## A0A287T1H6 (Uncharacterized protein) in Hordeum vulgare

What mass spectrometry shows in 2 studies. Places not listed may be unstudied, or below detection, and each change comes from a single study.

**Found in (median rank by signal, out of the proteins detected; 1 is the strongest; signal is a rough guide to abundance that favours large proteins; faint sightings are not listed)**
* shoot  #910 of 1800 (1 study)
* root  #1200 of 1900 (1 study)
* root tip  #1900 of 3900 (1 study)

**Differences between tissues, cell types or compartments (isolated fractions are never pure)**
* shoot vs root, untreated — Hordeum vulgare — 1.8-fold higher (n=3)